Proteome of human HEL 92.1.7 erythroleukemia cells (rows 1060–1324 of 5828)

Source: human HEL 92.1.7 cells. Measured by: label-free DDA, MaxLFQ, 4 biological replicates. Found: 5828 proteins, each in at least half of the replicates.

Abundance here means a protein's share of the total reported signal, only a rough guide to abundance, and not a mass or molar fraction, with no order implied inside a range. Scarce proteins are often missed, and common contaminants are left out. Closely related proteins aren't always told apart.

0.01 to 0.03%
AASDHPPT (L-aminoadipate-semialdehyde dehydrogenase-phosphopantetheinyl transferase) [Q9NRN7]
ACOT7 (Cytosolic acyl coenzyme A thioester hydrolase) [O00154]
ACP1 (Low molecular weight phosphotyrosine protein phosphatase) [P24666]
ACSL3 (Fatty acid CoA ligase Acsl3) [O95573]
ADRM1 (Proteasomal ubiquitin receptor ADRM1) [Q16186]
AK4 (Adenylate kinase 4, mitochondrial) [P27144]
AKAP17A (A-kinase anchor protein 17A) [Q02040]
ANPEP (Aminopeptidase N) [P15144]
APEH (Acylamino-acid-releasing enzyme) [P13798]
ARFGEF1 (Brefeldin A-inhibited guanine nucleotide-exchange protein 1) [Q9Y6D6]
ARGLU1 (Arginine and glutamate-rich protein 1) [Q9NWB6]
ARRB1 (Beta-arrestin-1) [P49407]
ASH2L (Set1/Ash2 histone methyltransferase complex subunit ASH2) [Q9UBL3]
ATL3 (Atlastin-3) [Q6DD88]
ATP1B3 (Sodium/potassium-transporting ATPase subunit beta-3) [P54709]
ATP6V1C1 (V-type proton ATPase subunit C 1) [P21283]
ATXN10 (Ataxin-10) [Q9UBB4]
AUP1 (Lipid droplet-regulating VLDL assembly factor AUP1) [Q9Y679]
B4DLN1 (Mitochondrial dicarboxylate carrier)
BAG6 (Large proline-rich protein BAG6) [P46379]
BIN2 (Bridging integrator 2) [Q9UBW5]
BLVRA (Biliverdin reductase A) [P53004]
BOP1 (Ribosome biogenesis protein BOP1) [Q14137]
BRD4 (Bromodomain-containing protein 4) [O60885]
BTF3L4 (Transcription factor BTF3 homolog 4) [Q96K17]
BYSL (Bystin) [Q13895]
CAB39 (Calcium-binding protein 39) [Q9Y376]
CAPNS1 (Calpain small subunit 1) [P04632]
CCAR1 (Cell division cycle and apoptosis regulator protein 1) [Q8IX12]
CCDC124 (Coiled-coil domain-containing protein 124) [Q96CT7]
CCDC47 (PAT complex subunit CCDC47) [Q96A33]
CD2AP (CD2-associated protein) [Q9Y5K6]
CDC73 (Parafibromin) [Q6P1J9]
CDK11B/CDK11A (Cyclin-dependent kinase 11B) [P21127]
CDV3 (Protein CDV3 homolog) [Q9UKY7]
CHAMP1 (Chromosome alignment-maintaining phosphoprotein 1) [Q96JM3]
CHMP4B (Charged multivesicular body protein 4b) [Q9H444]
CHTOP (Chromatin target of PRMT1 protein) [Q9Y3Y2]
CISD2 (CDGSH iron-sulfur domain-containing protein 2) [Q8N5K1]
CLASP2 (CLIP-associating protein 2) [O75122]
CLNS1A (Methylosome subunit pICln) [P54105]
CMAS (N-acylneuraminate cytidylyltransferase) [Q8NFW8]
CNP (2',3'-cyclic-nucleotide 3'-phosphodiesterase) [P09543]
CNPY2 (Protein canopy homolog 2) [Q9Y2B0]
COPE (Coatomer subunit epsilon) [O14579]
COPS4 (COP9 signalosome complex subunit 4) [Q9BT78]
CORO1B (Coronin-1B) [Q9BR76]
COX17 (Cytochrome c oxidase copper chaperone) [Q14061]
COX6B1 (Cytochrome c oxidase subunit 6B1) [P14854]
COX6C (Cytochrome c oxidase subunit 6C) [P09669]
CPSF2 (Cleavage and polyadenylation specificity factor subunit 2) [Q9P2I0]
CPT1A (Carnitine O-palmitoyltransferase 1, liver isoform) [P50416]
CRYGD (Gamma-crystallin D) [P07320]
CSNK2B (Casein kinase II subunit beta) [P67870]
CSRP1 (Cysteine and glycine-rich protein 1) [P21291]
CTBP1 (C-terminal-binding protein 1) [Q13363]
CTNNA1 (Catenin alpha-1) [P35221]
CTNND1 (Catenin delta-1) [O60716]
CTSD (Cathepsin D) [P07339]
CUL1 (Cullin-1) [Q13616]
CYB5B (Cytochrome b5 type B) [O43169]
CYCS (Cytochrome c) [P99999]
CZIB (CXXC motif containing zinc binding protein) [Q9NWV4]
DARS2 (Aspartate--tRNA ligase, mitochondrial) [Q6PI48]
DCPS (m7GpppX diphosphatase) [Q96C86]
DDX23 (Probable ATP-dependent RNA helicase DDX23) [Q9BUQ8]
DDX24 (ATP-dependent RNA helicase DDX24) [Q9GZR7]
DDX42 (ATP-dependent RNA helicase DDX42) [Q86XP3]
DLST (Dihydrolipoyllysine-residue succinyltransferase component of 2-oxoglutarate dehydrogenase complex, mitochondrial) [P36957]
DNTTIP2 (Deoxynucleotidyltransferase terminal-interacting protein 2) [Q5QJE6]
DOCK2 (Dedicator of cytokinesis protein 2) [Q92608]
DYNC1LI1 (Cytoplasmic dynein 1 light intermediate chain 1) [Q9Y6G9]
EIF1 (Eukaryotic translation initiation factor 1) [P41567]
ELAC2 (Zinc phosphodiesterase ELAC protein 2) [Q9BQ52]
ELMO1 (Engulfment and cell motility protein 1) [Q92556]
ELOC (Elongin-C) [Q15369]
ENSA (Alpha-endosulfine) [O43768]
EWSR1 (RNA-binding protein EWS) [Q01844]
FAM162A (Protein FAM162A) [Q96A26]
FANCI (Fanconi anemia group I protein) [Q9NVI1]
FDXR (NADPH:adrenodoxin oxidoreductase, mitochondrial) [P22570]
FKBP1A (Peptidyl-prolyl cis-trans isomerase FKBP1A) [P62942]
FKBP3 (Peptidyl-prolyl cis-trans isomerase FKBP3) [Q00688]
FLII (Protein flightless-1 homolog) [Q13045]
FUBP3 (Far upstream element-binding protein 3) [Q96I24]
GALE (UDP-glucose 4-epimerase) [Q14376]
GCLM (Glutamate--cysteine ligase regulatory subunit) [P48507]
GIGYF2 (GRB10-interacting GYF protein 2) [Q6Y7W6]
GLUL (Glutamine synthetase) [P15104]
GNG5 (Guanine nucleotide-binding protein G(I)/G(S)/G(O) subunit gamma-5) [P63218]
GORASP2 (Golgi reassembly-stacking protein 2) [Q9H8Y8]
GOT1 (Aspartate aminotransferase, cytoplasmic) [P17174]
GRB2 (Growth factor receptor-bound protein 2) [P62993]
GRHPR (Glyoxylate reductase/hydroxypyruvate reductase) [Q9UBQ7]
GRWD1 (Glutamate-rich WD repeat-containing protein 1) [Q9BQ67]
H2AX (Histone H2AX) [P16104]
HIBCH (3-hydroxyisobutyryl-CoA hydrolase, mitochondrial) [Q6NVY1]
HLTF (Helicase-like transcription factor) [Q14527]
HM13 (Signal peptide peptidase) [Q8TCT9]
HMGN5 (High mobility group nucleosome-binding domain-containing protein 5) [P82970]
HTATSF1 (17S U2 SnRNP complex component HTATSF1) [O43719]
IARS2 (Isoleucine--tRNA ligase, mitochondrial) [Q9NSE4]
IGF2BP2 (Insulin-like growth factor 2 mRNA-binding protein 2) [Q9Y6M1]
ILK (Scaffold protein ILK) [Q13418]
ILKAP (Integrin-linked kinase-associated serine/threonine phosphatase 2C) [Q9H0C8]
ITGA4 (Integrin alpha-4) [P13612]
KPNA1 (Importin subunit alpha-5) [P52294]
KPNA4 (Importin subunit alpha-3) [O00629]
KRI1 (Protein KRI1 homolog) [Q8N9T8]
LACTB2 (Endoribonuclease LACTB2) [Q53H82]
LAMP1 (Lysosome-associated membrane glycoprotein 1) [P11279]
LIG1 (DNA ligase 1) [P18858]
LIMS1 (LIM and senescent cell antigen-like-containing domain protein 1) [P48059]
LMAN2 (Vesicular integral-membrane protein VIP36) [Q12907]
LRRC40 (Leucine-rich repeat-containing protein 40) [Q9H9A6]
LUC7L3 (Luc7-like protein 3) [O95232]
LYN (Tyrosine-protein kinase Lyn) [P07948]
MADD (MAP kinase-activating death domain protein) [Q8WXG6]
MAGOHB/MAGOH (Protein mago nashi homolog 2) [Q96A72]
MPST (3-mercaptopyruvate sulfurtransferase) [P25325]
MT2A/MT1G (Metallothionein-2) [P02795]
MTHFD1L (Monofunctional C1-tetrahydrofolate synthase, mitochondrial) [Q6UB35]
MYCBP2 (E3 ubiquitin-protein ligase MYCBP2) [O75592]
MYL6 (Myosin light polypeptide 6) [P60660]
NAA10 (N-alpha-acetyltransferase 10) [P41227]
NAA50 (N-alpha-acetyltransferase 50) [Q9GZZ1]
NANS (N-acetylneuraminate-9-phosphate synthase) [Q9NR45]
NAP1L4 (Nucleosome assembly protein 1-like 4) [Q99733]
NAPRT (Nicotinate phosphoribosyltransferase) [Q6XQN6]
NCAPG (Condensin complex subunit 3) [Q9BPX3]
NCBP1 (Nuclear cap-binding protein subunit 1) [Q09161]
NIT2 (Omega-amidase NIT2) [Q9NQR4]
NPLOC4 (Nuclear protein localization protein 4 homolog) [Q8TAT6]
NUP133 (Nuclear pore complex protein Nup133) [Q8WUM0]
NUP153 (Nuclear pore complex protein Nup153) [P49790]
NUP214 (Nuclear pore complex protein Nup214) [P35658]
NUP54 (Nucleoporin p54) [Q7Z3B4]
OGDH (2-oxoglutarate dehydrogenase complex component E1) [Q02218]
OSBPL8 (Oxysterol-binding protein-related protein 8) [Q9BZF1]
OXSR1 (Serine/threonine-protein kinase OSR1) [O95747]
P4HA1 (Prolyl 4-hydroxylase subunit alpha-1) [P13674]
PABPN1/BCL2L2 (Polyadenylate-binding protein 2) [Q86U42]
PACSIN2 (Protein kinase C and casein kinase substrate in neurons protein 2) [Q9UNF0]
PCNT (Pericentrin) [O95613]
PDCD10 (Programmed cell death protein 10) [Q9BUL8]
PDHA1 (Pyruvate dehydrogenase E1 component subunit alpha, somatic form, mitochondrial) [P08559]
PDHB (Pyruvate dehydrogenase E1 component subunit beta, mitochondrial) [P11177]
PDLIM5 (PDZ and LIM domain protein 5) [Q96HC4]
PELP1 (Proline-, glutamic acid- and leucine-rich protein 1) [Q8IZL8]
PES1 (Pescadillo homolog) [O00541]
PFDN2 (Prefoldin subunit 2) [Q9UHV9]
PFDN6 (Prefoldin subunit 6) [O15212]
PGLS (6-phosphogluconolactonase) [O95336]
PIN1 (Peptidyl-prolyl cis-trans isomerase NIMA-interacting 1) [Q13526]
PITPNB (Phosphatidylinositol transfer protein beta isoform) [P48739]
PKN1 (Serine/threonine-protein kinase N1) [Q16512]
PLAA (Phospholipase A-2-activating protein) [Q9Y263]
PLRG1 (Pleiotropic regulator 1) [O43660]
PLS1 (Plastin-1) [Q14651]
PLS3 (Plastin-3) [P13797]
PML (Protein PML) [P29590]
PMPCB (Mitochondrial-processing peptidase subunit beta) [O75439]
PPAT (Amidophosphoribosyltransferase) [Q06203]
PPID (Peptidyl-prolyl cis-trans isomerase D) [Q08752]
PPP2CA (Serine/threonine-protein phosphatase 2A catalytic subunit alpha isoform) [P67775]
PPP6R3 (Serine/threonine-protein phosphatase 6 regulatory subunit 3) [Q5H9R7]
PRPF31 (U4/U6 small nuclear ribonucleoprotein Prp31) [Q8WWY3]
PRPF4 (U4/U6 small nuclear ribonucleoprotein Prp4) [O43172]
PRPS1 (Ribose-phosphate pyrophosphokinase 1) [P60891]
PSAT1 (Phosphoserine aminotransferase) [Q9Y617]
PSMB5 (Proteasome subunit beta type-5) [P28074]
PSMB6 (Proteasome subunit beta type-6) [P28072]
PSMB8 (Proteasome subunit beta type-8) [P28062]
PSMD5 (26S proteasome non-ATPase regulatory subunit 5) [Q16401]
PTPN11 (Tyrosine-protein phosphatase non-receptor type 11) [Q06124]
PWP2 (Periodic tryptophan protein 2 homolog) [Q15269]
PYCR2 (Pyrroline-5-carboxylate reductase 2) [Q96C36]
RAB5C (Ras-related protein Rab-5C) [P51148]
RAP1GDS1 (Rap1 GTPase-GDP dissociation stimulator 1) [P52306]
RASAL3 (RAS protein activator like-3) [Q86YV0]
RB1 (Retinoblastoma-associated protein) [P06400]
RBM12 (RNA-binding protein 12) [Q9NTZ6]
RBM28 (RNA-binding protein 28) [Q9NW13]
RDX (Radixin) [P35241]
ROCK1 (Rho-associated protein kinase 1) [Q13464]
ROCK2 (Rho-associated protein kinase 2) [O75116]
RPL38 (Large ribosomal subunit protein eL38) [P63173]
RPRD1B (Regulation of nuclear pre-mRNA domain-containing protein 1B) [Q9NQG5]
RPS4Y1 (Small ribosomal subunit protein eS4, Y isoform 1) [P22090]
RRBP1 (Ribosome-binding protein 1) [Q9P2E9]
RRM1 (Ribonucleoside-diphosphate reductase large subunit) [P23921]
RRP1 (Ribosomal RNA processing protein 1 homolog A) [P56182]
RRP1B (Ribosomal RNA processing protein 1 homolog B) [Q14684]
SAR1A (Small COPII coat GTPase SAR1A) [Q9NR31]
SDHB (Succinate dehydrogenase [ubiquinone] iron-sulfur subunit, mitochondrial) [P21912]
SEC22B (Vesicle-trafficking protein SEC22b) [O75396]
SEC23B (Protein transport protein Sec23B) [Q15437]
SEC61A1 (Protein transport protein Sec61 subunit alpha isoform 1) [P61619]
SEC63 (Translocation protein SEC63 homolog) [Q9UGP8]
SEPTIN11 (Septin-11) [Q9NVA2]
SEPTIN6 (Septin-6) [Q14141]
SF3A2 (Splicing factor 3A subunit 2) [Q15428]
SF3B4 (Splicing factor 3B subunit 4) [Q15427]
SF3B5 (Splicing factor 3B subunit 5) [Q9BWJ5]
SFXN1 (Sideroflexin-1) [Q9H9B4]
SLC25A5 (ADP/ATP translocase 2) [P05141]
SLC2A1 (Solute carrier family 2, facilitated glucose transporter member 1) [P11166]
SLTM (SAFB-like transcription modulator) [Q9NWH9]
SNRNP40 (U5 small nuclear ribonucleoprotein 40 kDa protein) [Q96DI7]
SNRPB/SNRPN (Small nuclear ribonucleoprotein-associated proteins B and B') [P14678]
SNRPC (U1 small nuclear ribonucleoprotein C) [P09234]
SNRPD3 (Small nuclear ribonucleoprotein Sm D3) [P62318]
SNW1 (SNW domain-containing protein 1) [Q13573]
SNX3 (Sorting nexin-3) [O60493]
SRI (Sorcin) [P30626]
SRP54 (Signal recognition particle subunit SRP54) [P61011]
SRPRA (Signal recognition particle receptor subunit alpha) [P08240]
SRPRB (Signal recognition particle receptor subunit beta) [Q9Y5M8]
SRRM1 (Serine/arginine repetitive matrix protein 1) [Q8IYB3]
SSR4 (Translocon-associated protein subunit delta) [P51571]
STAG2 (Cohesin subunit SA-2) [Q8N3U4]
STAM (Signal transducing adapter molecule 1) [Q92783]
STAT5A (Signal transducer and activator of transcription 5A) [P42229]
STOML2 (Stomatin-like protein 2, mitochondrial) [Q9UJZ1]
SUCLA2 (Succinate--CoA ligase [ADP-forming] subunit beta, mitochondrial) [Q9P2R7]
SUCLG2 (Succinate--CoA ligase [GDP-forming] subunit beta, mitochondrial) [Q96I99]
SUPT6H (Transcription elongation factor SPT6) [Q7KZ85]
TBL1XR1 (F-box-like/WD repeat-containing protein TBL1XR1) [Q9BZK7]
TBL3 (Transducin beta-like protein 3) [Q12788]
TFAM (Transcription factor A, mitochondrial) [Q00059]
THYN1 (Thymocyte nuclear protein 1) [Q9P016]
TIAL1 (Nucleolysin TIAR) [Q01085]
TIMM50 (Mitochondrial import inner membrane translocase subunit TIM50) [Q3ZCQ8]
TIPRL (TIP41-like protein) [O75663]
TMEM43 (Transmembrane protein 43) [Q9BTV4]
TMOD3 (Tropomodulin-3) [Q9NYL9]
TMX1 (Thioredoxin-related transmembrane protein 1) [Q9H3N1]
TNPO3 (Transportin-3) [Q9Y5L0]
TOMM20 (Mitochondrial import receptor subunit TOM20 homolog) [Q15388]
TOMM40 (Mitochondrial import receptor subunit TOM40 homolog) [O96008]
TOR1AIP1 (Torsin-1A-interacting protein 1) [Q5JTV8]
TRIM25 (E3 ubiquitin/ISG15 ligase TRIM25) [Q14258]
TXNDC12 (Thioredoxin domain-containing protein 12) [O95881]
TXNRD1 (Thioredoxin reductase 1, cytoplasmic) [Q16881]
TYMS (Thymidylate synthase) [P04818]
UAP1 (UDP-N-acetylhexosamine pyrophosphorylase) [Q16222]
UBASH3B (Ubiquitin-associated and SH3 domain-containing protein B) [Q8TF42]
UBE2I (SUMO-conjugating enzyme UBC9) [P63279]
UBR5 (E3 ubiquitin-protein ligase UBR5) [O95071]
UQCRQ (Cytochrome b-c1 complex subunit 8) [O14949]
USP10 (Ubiquitin carboxyl-terminal hydrolase 10) [Q14694]
USP39 (Ubiquitin carboxyl-terminal hydrolase 39) [Q53GS9]
UTP14A (U3 small nucleolar RNA-associated protein 14 homolog A) [Q9BVJ6]
UTP20 (Small subunit processome component 20 homolog) [O75691]
VBP1 (Prefoldin subunit 3) [P61758]
WBP11 (WW domain-binding protein 11) [Q9Y2W2]
WDR36 (WD repeat-containing protein 36) [Q8NI36]
YBX3 (Y-box-binding protein 3) [P16989]
YTHDF2 (YTH domain-containing family protein 2) [Q9Y5A9]
YY1 (Transcriptional repressor protein YY1) [P25490]
ZNF207 (BUB3-interacting and GLEBS motif-containing protein ZNF207) [O43670]
ZNF326 (DBIRD complex subunit ZNF326) [Q5BKZ1]
ZNF638 (Zinc finger protein 638) [Q14966]
ZPR1 (Zinc finger protein ZPR1) [O75312]
ZRANB2 (Zinc finger Ran-binding domain-containing protein 2) [O95218]